Proteins in crude mitochondria from adult zebrafish skeletal muscle [1-361 of 1083]

Mitochondria were isolated from the skeletal muscle of adult zebrafish, pooling fish lacking the small mitochondrial peptide Brawnin with wild-type fish. Brawnin is a 71-amino-acid peptide encoded by a small open reading frame and is needed to assemble respiratory chain complex III. The preparation is a crude mitochondrial fraction, so proteins from the rest of the muscle fibre are carried along.

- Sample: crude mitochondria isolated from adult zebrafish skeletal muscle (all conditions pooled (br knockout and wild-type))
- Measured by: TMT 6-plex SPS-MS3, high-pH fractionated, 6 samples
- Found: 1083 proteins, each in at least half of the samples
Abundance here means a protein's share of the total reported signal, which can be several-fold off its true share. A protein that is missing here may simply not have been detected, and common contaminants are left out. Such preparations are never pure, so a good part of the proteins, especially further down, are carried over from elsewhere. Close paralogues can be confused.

| rank | gene name | name | share (ppm) |
| --- | --- | --- | --- |
| 1 | myhc4 | Myosin heavy chain 4 | 98000 |
| 2 | ttna |  | 51000 |
| 3 | acta1b |  | 45000 |
| 4 | ttnb |  | 43000 |
| 5 | atp2a1l | Calcium-transporting ATPase | 42000 |
| 6 | mylpfa/mylpfb | Myosin regulatory light chain 2, skeletal muscle isoform A | 27000 |
| 7 | atp5b | ATP synthase subunit beta | 22000 |
| 8 | neb |  | 22000 |
| 9 | slc25a4 | ADP/ATP translocase | 20000 |
| 10 | idh2 | Isocitrate dehydrogenase | 15000 |
| 11 | ckmt2a | Creatine kinase S-type, mitochondrial | 15000 |
| 12 | ryr3 |  | 14000 |
| 13 | casq1a | Calsequestrin | 12000 |
| 14 | pvalb4 | Parvalbumin | 11000 |
| 15 | pvalb2 | Parvalbumin-2 | 11000 |
| 16 | mdh2 | Malate dehydrogenase | 10000 |
| 17 | mylz3 | Fast skeletal muscle myosin light polypeptide 3 | 8900 |
| 18 | tnnt3b | Fast muscle troponin T isoform TnnT3b | 8900 |
| 19 | atp5pb | ATP synthase subunit b | 8600 |
| 20 | ckmb | creatine kinase | 8500 |
| 21 | ryr1b | Ryanodine receptor 1 | 8500 |
| 22 | atp5a1 | ATP synthase subunit alpha | 8400 |
| 23 | sptan1 | Spectrin alpha chain, non-erythrocytic 1 | 6900 |
| 24 | myl1 | Myosin, light chain 1, alkali; skeletal, fast | 5700 |
| 25 | A0A0G2L1F5 |  | 5700 |
| 26 | nme2b.2 | Nucleoside diphosphate kinase | 5500 |
| 27 | myhz1.1 |  | 5500 |
| 28 | atp1a1a.4 | Sodium/potassium-transporting ATPase subunit alpha | 5200 |
| 29 | slc25a5 | ADP/ATP translocase | 5000 |
| 30 | cox5b2 | Cytochrome c oxidase subunit 5B, mitochondrial | 4700 |
| 31 | immt | MICOS complex subunit MIC60 | 4700 |
| 32 | myha | Myosin heavy chain, fast skeletal muscle | 4600 |
| 33 | vdac2 | Non-selective voltage-gated ion channel VDAC2 | 4600 |
| 34 | phb | Prohibitin | 4500 |
| 35 | gapdh | Glyceraldehyde-3-phosphate dehydrogenase | 4500 |
| 36 | myh9b |  | 4200 |
| 37 | ckma | creatine kinase | 4200 |
| 38 | si:ch1073-139a18.1 |  | 4100 |
| 39 | hadhab | Trifunctional enzyme subunit alpha, mitochondrial | 4000 |
| 40 | mt-co2 | Cytochrome c oxidase subunit 2 | 4000 |
| 41 | aco2 | Aconitate hydratase, mitochondrial | 3900 |
| 42 | hspd1 | 60 kDa heat shock protein, mitochondrial | 3400 |
| 43 | tpma | Tropomyosin alpha-1 chain | 3200 |
| 44 | desma | Desmin | 3200 |
| 45 | ahnak | AHNAK nucleoprotein | 3000 |
| 46 | myom2a | Myomesin 2a | 2900 |
| 47 | ckmt2b | Creatine kinase S-type, mitochondrial | 2800 |
| 48 | uqcrc2b | Cytochrome b-c1 complex subunit 2, mitochondrial | 2800 |
| 49 | myh7bb | Myosin-7B | 2800 |
| 50 | hhatla | Hedgehog acyltransferase-like, a | 2800 |
| 51 | ogdha | 2-oxoglutarate dehydrogenase complex component E1 | 2700 |
| 52 | cat | Catalase | 2700 |
| 53 | ndufa10 | NADH dehydrogenase [ubiquinone] 1 alpha subcomplex subunit 10, mitochondrial | 2700 |
| 54 | slc25a12 | Calcium-binding mitochondrial carrier protein Aralar1 | 2600 |
| 55 | hadhaa | Trifunctional enzyme subunit alpha, mitochondrial | 2600 |
| 56 | hist2h2l | Histone H2B 3 | 2600 |
| 57 | smyhc2 | Slow myosin heavy chain 2 | 2600 |
| 58 | etfdh | Electron transfer flavoprotein-ubiquinone oxidoreductase | 2500 |
| 59 | glud1b | glutamate dehydrogenase [NAD(P)(+)] | 2500 |
| 60 | ldb3b | LIM domain-binding 3b | 2500 |
| 61 | pvalb3 | Parvalbumin | 2400 |
| 62 | casq1b | Calsequestrin | 2400 |
| 63 | sdha | Succinate dehydrogenase [ubiquinone] flavoprotein subunit, mitochondrial | 2400 |
| 64 | si:ch211-266g18.10 |  | 2400 |
| 65 | rpl10a | Large ribosomal subunit protein uL1 | 2400 |
| 66 | cpt2 | Carnitine O-palmitoyltransferase 2, mitochondrial | 2300 |
| 67 | acsl1b | Long-chain-fatty-acid--CoA ligase | 2300 |
| 68 | cs | Citrate synthase, mitochondrial | 2300 |
| 69 | srl | Sarcalumenin | 2300 |
| 70 | got2a | Aspartate aminotransferase, mitochondrial | 2200 |
| 71 | uqcrc2a |  | 2100 |
| 72 | acadvl | Very long-chain specific acyl-CoA dehydrogenase, mitochondrial | 2100 |
| 73 | uqcrq | Cytochrome b-c1 complex subunit 8 | 2100 |
| 74 | nnt | NAD(P) transhydrogenase, mitochondrial | 2100 |
| 75 | capzb | F-actin-capping protein subunit beta | 2000 |
| 76 | fh | Fumarate hydratase, mitochondrial | 2000 |
| 77 | actn3b | Actinin alpha 3b | 2000 |
| 78 | zgc:110843 | Uncharacterized protein LOC541492 | 2000 |
| 79 | atp5pd | ATP synthase subunit d, mitochondrial | 2000 |
| 80 | atp1a2a | Sodium/potassium-transporting ATPase subunit alpha | 2000 |
| 81 | mpz |  | 1900 |
| 82 | aldoaa | Fructose-bisphosphate aldolase | 1900 |
| 83 | vdac3 | Non-selective voltage-gated ion channel VDAC3 | 1900 |
| 84 | cox4i1 | Cytochrome c oxidase subunit 4 | 1900 |
| 85 | A0A2R8RRC9 |  | 1800 |
| 86 | adss1 | Adenylosuccinate synthetase isozyme 1 | 1800 |
| 87 | cacna2d1a | Calcium channel, voltage-dependent, alpha 2/delta subunit 1a | 1800 |
| 88 | tnni2a.3 | Troponin I, fast skeletal muscle | 1700 |
| 89 | pvalb7 | Parvalbumin-7 | 1700 |
| 90 | scarb2b | Lysosome membrane protein 2 isoform X1 | 1700 |
| 91 | cox4i1l | Cytochrome c oxidase subunit 4 | 1700 |
| 92 | atp1b1a |  | 1700 |
| 93 | actba | Actin, cytoplasmic 1 | 1600 |
| 94 | cox5aa | Cytochrome c oxidase subunit 5A, mitochondrial | 1600 |
| 95 | ndufs2 | NADH dehydrogenase [ubiquinone] iron-sulfur protein 2, mitochondrial | 1600 |
| 96 | mybpc2b | Myosin-binding protein C, fast-type | 1600 |
| 97 | flnca | Filamin C, gamma a (actin-binding protein 280) | 1600 |
| 98 | dmd | Dystrophin | 1600 |
| 99 | tufm | Elongation factor Tu | 1600 |
| 100 | cyc1 | Cytochrome c1, heme protein, mitochondrial | 1600 |
| 101 | pleca | Plectin | 1500 |
| 102 | pgk1 | Phosphoglycerate kinase | 1500 |
| 103 | cyb5r1 | NADH-cytochrome b5 reductase | 1500 |
| 104 | gatd3 | Glutamine amidotransferase-like class 1 domain-containing protein 3, mitochondrial | 1500 |
| 105 | myl13 | Atrial myosin light chain | 1500 |
| 106 | hk1 | Hexokinase | 1400 |
| 107 | mbpb | Myelin basic protein | 1400 |
| 108 | uqcrc1 | Mitochondrial-processing peptidase subunit beta | 1400 |
| 109 | ndufs6 | NADH dehydrogenase [ubiquinone] iron-sulfur protein 6, mitochondrial | 1300 |
| 110 | etfb | Electron transfer flavoprotein subunit beta | 1300 |
| 111 | vat1 | Synaptic vesicle membrane protein VAT-1 homolog | 1300 |
| 112 | atp5mj | 6.8 kDa mitochondrial proteolipid-like | 1300 |
| 113 | hspa9 | Stress-70 protein, mitochondrial | 1300 |
| 114 | A0A2R8QI77 |  | 1300 |
| 115 | tpi1b | Triosephosphate isomerase B | 1300 |
| 116 | atp5po | ATP synthase peripheral stalk subunit OSCP, mitochondrial | 1300 |
| 117 | atp2a2a | Calcium-transporting ATPase | 1300 |
| 118 | zgc:153409 | Histone H4 | 1200 |
| 119 | eci1 |  | 1200 |
| 120 | ak1 | Adenylate kinase isoenzyme 1 | 1200 |
| 121 | ndufa13 | NADH dehydrogenase [ubiquinone] 1 alpha subcomplex subunit 13 | 1200 |
| 122 | dldh | Dihydrolipoyl dehydrogenase | 1200 |
| 123 | anxa6 | Annexin | 1200 |
| 124 | pygma | Alpha-1,4 glucan phosphorylase | 1200 |
| 125 | ywhaz | 14-3-3 protein zeta/delta | 1200 |
| 126 | ndufv1 | NADH dehydrogenase [ubiquinone] flavoprotein 1, mitochondrial | 1200 |
| 127 | canx | Calnexin | 1200 |
| 128 | eno3 | Enolase | 1100 |
| 129 | ndufa9a | NADH dehydrogenase [ubiquinone] 1 alpha subcomplex subunit 9, mitochondrial | 1100 |
| 130 | myhz2 | Myosin, heavy polypeptide 2, fast muscle specific isoform X1 | 1100 |
| 131 | acsl1a | Long-chain-fatty-acid--CoA ligase | 1100 |
| 132 | plecb | Plectin b | 1100 |
| 133 | opa1 | Dynamin-like GTPase OPA1, mitochondrial | 1100 |
| 134 | ba2 | Hemoglobin subunit beta-2 | 1100 |
| 135 | myhb | Myosin heavy chain, fast skeletal muscle | 1100 |
| 136 | ahcy | Adenosylhomocysteinase | 1100 |
| 137 | dlat | Acetyltransferase component of pyruvate dehydrogenase complex | 1100 |
| 138 | rpl17 | Large ribosomal subunit protein uL22 | 1000 |
| 139 | rtn4a | Reticulon | 1000 |
| 140 | aldh7a1 |  | 1000 |
| 141 | hspa8 | Heat shock cognate 71 kDa protein | 1000 |
| 142 | pkmb | Pyruvate kinase | 1000 |
| 143 | cox7a2a | Cytochrome c oxidase subunit 7A2, mitochondrial | 1000 |
| 144 | acsf2 | Medium-chain acyl-CoA ligase ACSF2, mitochondrial | 1000 |
| 145 | hmgb2a | High mobility group protein B2 | 1000 |
| 146 | me3 | Malic enzyme | 1000 |
| 147 | calm1a | Calmodulin | 1000 |
| 148 | mmut | Methylmalonyl-CoA mutase, mitochondrial | 990 |
| 149 | A0A2R8Q449 |  | 990 |
| 150 | myom1a |  | 990 |
| 151 | sfxn3 | Sideroflexin | 980 |
| 152 | acaa2 | 3-ketoacyl-CoA thiolase, mitochondrial | 970 |
| 153 | esyt1b |  | 970 |
| 154 | tpm3 | Tropomyosin alpha-1 chain | 970 |
| 155 | atp1a3b | Sodium/potassium-transporting ATPase subunit alpha | 970 |
| 156 | samm50a | Sorting and assembly machinery component 50 homolog A | 950 |
| 157 | aifm1 | Apoptosis-inducing factor 1, mitochondrial | 950 |
| 158 | atp5l | ATP synthase subunit g | 950 |
| 159 | A0A2R8Q469 |  | 950 |
| 160 | aldh2.2 | aldehyde dehydrogenase (NAD(+)) | 950 |
| 161 | atp2a1 | Calcium-transporting ATPase | 940 |
| 162 | ndufs1 | NADH-ubiquinone oxidoreductase 75 kDa subunit, mitochondrial | 930 |
| 163 | cox6c | Cytochrome c oxidase subunit 6C | 920 |
| 164 | faah | Fatty-acid amide hydrolase 1 | 910 |
| 165 | samm50b | Sorting and assembly machinery component 50 homolog B | 900 |
| 166 | sucla2 | Succinyl-CoA ligase subunit beta | 890 |
| 167 | hspa5 | Endoplasmic reticulum chaperone BIP | 890 |
| 168 | ndufb9 | NADH dehydrogenase [ubiquinone] 1 beta subcomplex subunit 9 | 880 |
| 169 | afg3l2 | AFG3-like AAA ATPase 2 | 870 |
| 170 | pfkmb | ATP-dependent 6-phosphofructokinase | 860 |
| 171 | cdh17 | Cadherin-17 | 860 |
| 172 | atp5if1b | ATPase inhibitor B, mitochondrial | 850 |
| 173 | msna | Moesin a | 850 |
| 174 | prdx3 | Thioredoxin-dependent peroxide reductase, mitochondrial | 840 |
| 175 | rps3 | DNA-(apurinic or apyrimidinic site) lyase | 830 |
| 176 | smpdl3b |  | 830 |
| 177 | aldh4a1 | Delta-1-pyrroline-5-carboxylate dehydrogenase, mitochondrial | 830 |
| 178 | myh11a | Myosin-11a | 830 |
| 179 | me2 | Malic enzyme | 820 |
| 180 | pccb | Propionyl-CoA carboxylase beta chain, mitochondrial | 820 |
| 181 | ndrg1a | N-myc downstream-regulated 1a | 810 |
| 182 | tnnc2.2 | Troponin C, skeletal muscle | 800 |
| 183 | nme2b.1 | Nucleoside diphosphate kinase | 800 |
| 184 | pdha1a | Pyruvate dehydrogenase E1 component subunit alpha | 800 |
| 185 | slc25a3b | Solute carrier family 25 member 3 | 790 |
| 186 | atp5meb | ATP synthase F(0) complex subunit e, mitochondrial | 770 |
| 187 | acad9 | Complex I assembly factor ACAD9, mitochondrial | 770 |
| 188 | hadh | Hydroxyacyl-coenzyme A dehydrogenase, mitochondrial | 740 |
| 189 | ampd1 | AMP deaminase | 740 |
| 190 | pdhb | Pyruvate dehydrogenase E1 component subunit beta | 740 |
| 191 | atp1a1a.1 | Sodium/potassium-transporting ATPase subunit alpha | 730 |
| 192 | si:ch73-44m9.3 |  | 730 |
| 193 | got2b | Aspartate aminotransferase | 720 |
| 194 | pdia3 | Protein disulfide-isomerase | 720 |
| 195 | tfa | Serotransferrin | 720 |
| 196 | agmat | Agmatinase, mitochondrial | 720 |
| 197 | ndufa2 | NADH dehydrogenase [ubiquinone] 1 alpha subcomplex subunit 2 | 720 |
| 198 | hsdl2 | Hydroxysteroid dehydrogenase-like protein 2 | 700 |
| 199 | serpina1l |  | 700 |
| 200 | cacnb1 | Voltage-dependent L-type calcium channel subunit beta-1 | 700 |
| 201 | trdn |  | 680 |
| 202 | cox7a2l | Cytochrome c oxidase subunit 7A2-like, mitochondrial | 680 |
| 203 | oxct1a | Succinyl-CoA:3-ketoacid-coenzyme A transferase | 680 |
| 204 | tpm2 | Tropomyosin 2 (beta) | 680 |
| 205 | ivd | Isovaleryl-CoA dehydrogenase, mitochondrial | 680 |
| 206 | si:dkey-77a20.5 | Microtubule-associated protein | 670 |
| 207 | aldh6a1 | Methylmalonate-semialdehyde/malonate-semialdehyde dehydrogenase [acylating], mitochondrial | 670 |
| 208 | etfa | Electron transfer flavoprotein subunit alpha | 670 |
| 209 | rpn1 | Dolichyl-diphosphooligosaccharide--protein glycosyltransferase subunit 1 | 660 |
| 210 | agxtb | Serine--pyruvate aminotransferase | 660 |
| 211 | mybphb | Myosin-binding protein H | 660 |
| 212 | apoa2 | Apolipoprotein A-II | 650 |
| 213 | hsp90b1 | Endoplasmin | 650 |
| 214 | gdi2 | Rab GDP dissociation inhibitor | 650 |
| 215 | ndufb7 | NADH dehydrogenase [ubiquinone] 1 beta subcomplex subunit 7 | 640 |
| 216 | acat1 | Acetyl-CoA acetyltransferase, mitochondrial | 630 |
| 217 | ldhba | L-lactate dehydrogenase B-A chain | 630 |
| 218 | sdhb | Succinate dehydrogenase [ubiquinone] iron-sulfur subunit, mitochondrial | 620 |
| 219 | hibch | 3-hydroxyisobutyryl-CoA hydrolase, mitochondrial | 610 |
| 220 | nipsnap2 | Protein NipSnap homolog 2 | 610 |
| 221 | LOC553381 |  | 600 |
| 222 | cp | ferroxidase | 600 |
| 223 | ndufs3 | NADH dehydrogenase [ubiquinone] iron-sulfur protein 3, mitochondrial | 600 |
| 224 | zgc:162544 | Sulfurtransferase | 600 |
| 225 | zgc:56235 | Non-selective voltage-gated ion channel VDAC3 | 590 |
| 226 | slc25a24 | Mitochondrial adenyl nucleotide antiporter SLC25A24 | 590 |
| 227 | vcp | Transitional endoplasmic reticulum ATPase | 590 |
| 228 | capza1a | F-actin-capping protein subunit alpha | 590 |
| 229 | rtn3 | Reticulon | 590 |
| 230 | ndufa4a | Cytochrome c oxidase subunit NDUFA4 | 580 |
| 231 | ptges2 | Prostaglandin E synthase 2 | 580 |
| 232 | tmem38a | Trimeric intracellular cation channel type A | 580 |
| 233 | eef1a | Elongation factor 1-alpha | 580 |
| 234 | hpx | Hemopexin | 580 |
| 235 | cyb5r3 | NADH-cytochrome b5 reductase | 570 |
| 236 | nme3 | Nucleoside diphosphate kinase 3 | 570 |
| 237 | eef1g | Elongation factor 1-gamma | 570 |
| 238 | krt8 | Keratin, type II cytoskeletal 8 | 570 |
| 239 | tubb4b | Tubulin beta chain | 570 |
| 240 | atp5c1 | ATP synthase subunit gamma | 560 |
| 241 | calr3b | Calreticulin | 550 |
| 242 | bcam | Basal cell adhesion molecule (Lutheran blood group) | 550 |
| 243 | hspb1 | Heat shock protein beta-1 | 550 |
| 244 | coq6 | Ubiquinone biosynthesis monooxygenase COQ6, mitochondrial | 550 |
| 245 | cltcb | Clathrin heavy chain | 540 |
| 246 | fech | Ferrochelatase | 530 |
| 247 | actn3a | Actinin alpha 3a | 530 |
| 248 | cmya5 | Cardiomyopathy associated 5 like | 530 |
| 249 | hibadhb | 3-hydroxyisobutyrate dehydrogenase | 520 |
| 250 | iars2 | isoleucine--tRNA ligase | 520 |
| 251 | cox6b2 | Cytochrome c oxidase subunit | 510 |
| 252 | myh10 | Myosin, heavy chain 10, non-muscle | 510 |
| 253 | pcxa | Pyruvate carboxylase | 510 |
| 254 | micos13 | MICOS complex subunit MIC13 | 510 |
| 255 | ndufv2 | NADH dehydrogenase [ubiquinone] flavoprotein 2, mitochondrial | 500 |
| 256 | acadm | Medium-chain specific acyl-CoA dehydrogenase, mitochondrial | 500 |
| 257 | ndufc2 | NADH dehydrogenase [ubiquinone] 1 subunit C2 | 500 |
| 258 | hsp90ab1 | Heat shock protein HSP 90-beta | 500 |
| 259 | mdh1ab | Malate dehydrogenase | 500 |
| 260 | naca | Nascent polypeptide-associated complex subunit alpha | 490 |
| 261 | hexb | Beta-hexosaminidase | 490 |
| 262 | c3a.1 |  | 480 |
| 263 | tktb | transketolase | 480 |
| 264 | mcu | Calcium uniporter protein, mitochondrial | 480 |
| 265 | pvalb1 | Parvalbumin | 480 |
| 266 | c9 | Complement component C9 | 480 |
| 267 | suclg1 | Succinate--CoA ligase [ADP/GDP-forming] subunit alpha, mitochondrial | 480 |
| 268 | col12a1a |  | 480 |
| 269 | akr1b1.2 | aldose reductase | 470 |
| 270 | ndufb6 | NADH dehydrogenase [ubiquinone] 1 beta subcomplex subunit 6 | 470 |
| 271 | ehd1b | EH domain-containing protein 1 | 470 |
| 272 | dhtkd1 | 2-oxoadipate dehydrogenase complex component E1 | 470 |
| 273 | dbt | Dihydrolipoamide acetyltransferase component of pyruvate dehydrogenase complex | 470 |
| 274 | flna |  | 460 |
| 275 | eci2 |  | 450 |
| 276 | plgrkt | Plasminogen receptor (KT) | 450 |
| 277 | CH211-233G21.3-001 |  | 450 |
| 278 | tuba8l4 | Tubulin alpha chain | 450 |
| 279 | hmgb2b | High mobility group protein B2 | 450 |
| 280 | aoc2 |  | 450 |
| 281 | pgam2 | Phosphoglycerate mutase | 450 |
| 282 | serbp1a | SERPINE1 mRNA binding protein 1 | 450 |
| 283 | mao | Amine oxidase [flavin-containing] | 440 |
| 284 | fgb | Fibrinogen beta chain | 440 |
| 285 | lap3 | Cytosol aminopeptidase | 430 |
| 286 | glud1a | Glutamate dehydrogenase 1, mitochondrial | 430 |
| 287 | nme4 | Nucleoside diphosphate kinase | 430 |
| 288 | ndufb8 | NADH dehydrogenase [ubiquinone] 1 beta subcomplex subunit 8, mitochondrial | 430 |
| 289 | dpysl3 | Dihydropyrimidinase-related protein 3 | 430 |
| 290 | lect2.1 | Leukocyte cell derived chemotaxin 2, tandem duplicate 1 precursor | 430 |
| 291 | ndufa5 | NADH dehydrogenase [ubiquinone] 1 alpha subcomplex subunit 5 | 430 |
| 292 | aldoab | Fructose-bisphosphate aldolase | 420 |
| 293 | obscnb |  | 420 |
| 294 | dync1h1 | Cytoplasmic dynein 1 heavy chain 1 | 420 |
| 295 | atp1a1a.3 | Sodium/potassium-transporting ATPase subunit alpha | 420 |
| 296 | hbaa1 | Hemoglobin subunit alpha | 410 |
| 297 | eef2l2 |  | 410 |
| 298 | auh | AU RNA-binding protein/enoyl-CoA hydratase | 400 |
| 299 | icn | Protein S100 | 400 |
| 300 | cdc42 | Cell division control protein 42 homolog | 400 |
| 301 | eif5a | Eukaryotic translation initiation factor 5A-1 | 400 |
| 302 | isoc2 | Isochorismatase domain-containing protein 2 | 400 |
| 303 | eef1a1l2 | Elongation factor 1-alpha | 390 |
| 304 | zgc:123103 | Zgc:123103 | 390 |
| 305 | ndufab1b | Acyl carrier protein | 390 |
| 306 | A0A0R4IQ52 |  | 390 |
| 307 | mtx2 | Metaxin-2 | 390 |
| 308 | tnnt2e | Troponin T2e, cardiac | 390 |
| 309 | idh3a | Isocitrate dehydrogenase | 390 |
| 310 | rpl21 | Large ribosomal subunit protein eL21 | 390 |
| 311 | phb2a | Prohibitin | 390 |
| 312 | ywhaba | 14-3-3 protein beta/alpha-A | 390 |
| 313 | col6a3 |  | 380 |
| 314 | hadhb | Trifunctional enzyme subunit beta, mitochondrial | 380 |
| 315 | ndufb5 | NADH dehydrogenase [ubiquinone] 1 beta subcomplex subunit 5, mitochondrial | 380 |
| 316 | sptb | Spectrin beta chain | 380 |
| 317 | lrpprc | Lrpprc protein | 380 |
| 318 | fga | Fibrinogen alpha chain | 380 |
| 319 | dpysl2b | Dihydropyrimidinase-related protein 2 | 380 |
| 320 | pfkma | ATP-dependent 6-phosphofructokinase | 380 |
| 321 | sod1 | Superoxide dismutase [Cu-Zn] | 380 |
| 322 | gstk4 | Glutathione S-transferase kappa | 380 |
| 323 | pgm1 | Phosphoglucomutase-1 | 370 |
| 324 | cacna1sb | Voltage-dependent L-type calcium channel subunit alpha | 370 |
| 325 | krt18 | Keratin, type I cytoskeletal 18 | 370 |
| 326 | prkacaa | cAMP-dependent protein kinase catalytic subunit alpha | 370 |
| 327 | eif3a | Eukaryotic translation initiation factor 3 subunit A | 370 |
| 328 | h2az2a | Histone H2A.V | 360 |
| 329 | anxa1a | Annexin | 360 |
| 330 | sfxn1 | Sideroflexin | 360 |
| 331 | cahz | Carbonic anhydrase | 360 |
| 332 | gstm.1 | glutathione transferase | 350 |
| 333 | rps20 | Small ribosomal subunit protein uS10 | 350 |
| 334 | bsg | Basigin | 350 |
| 335 | slc25a10b | Mitochondrial dicarboxylate carrier | 350 |
| 336 | anxa2a | Annexin | 350 |
| 337 | gbp1 | Guanylate-binding protein 1 | 340 |
| 338 | c1qbp | Complement component 1 Q subcomponent-binding protein, mitochondrial | 340 |
| 339 | prdx2 | Peroxiredoxin-1 | 340 |
| 340 | ndufa12 | NADH dehydrogenase [ubiquinone] 1 alpha subcomplex subunit 12 | 340 |
| 341 | gcat | 2-amino-3-ketobutyrate coenzyme A ligase, mitochondrial | 340 |
| 342 | p4hb | Protein disulfide-isomerase | 340 |
| 343 | rps3a | Small ribosomal subunit protein eS1 | 340 |
| 344 | acadl | Long-chain specific acyl-CoA dehydrogenase, mitochondrial | 340 |
| 345 | got1 | Aspartate aminotransferase | 330 |
| 346 | casq2 | Calsequestrin | 330 |
| 347 | ndufa8 | NADH dehydrogenase [ubiquinone] 1 alpha subcomplex subunit 8 | 330 |
| 348 | cd81a | Tetraspanin | 330 |
| 349 | ppifb | Peptidyl-prolyl cis-trans isomerase | 330 |
| 350 | hbba2 | Hemoglobin, beta adult 2 | 330 |
| 351 | bckdhb | 2-oxoisovalerate dehydrogenase subunit beta, mitochondrial | 320 |
| 352 | cavin4b | Caveolae-associated protein 4b | 320 |
| 353 | hp1bp3 |  | 320 |
| 354 | sh3bgr | SH3 domain-binding glutamate-rich protein | 320 |
| 355 | cpne1 | Copine-3 | 320 |
| 356 | chchd6b | Coiled-coil-helix-coiled-coil-helix domain containing 6b | 320 |
| 357 | jph1a | Junctophilin | 320 |
| 358 | mccc2 | Methylcrotonoyl-CoA carboxylase beta chain, mitochondrial | 320 |
| 359 | uba52 | Ubiquitin-ribosomal protein eL40 fusion protein | 320 |
| 360 | sgcb | Beta-sarcoglycan | 320 |
| 361 | rpl9 | Large ribosomal subunit protein uL6 | 310 |

Values are each protein's share of the total signal, not absolute amounts. Sarcomeric and sarcoplasmic reticulum proteins such as myosin heavy chain, titin, skeletal actin, the SERCA calcium pump and ryanodine receptors rank at or above mitochondrial proteins like ATP synthase subunits, the ADP/ATP translocase, mitochondrial creatine kinase and isocitrate dehydrogenase. The fraction is therefore far from pure mitochondria and carries myofibrils and membranes from the muscle fibre.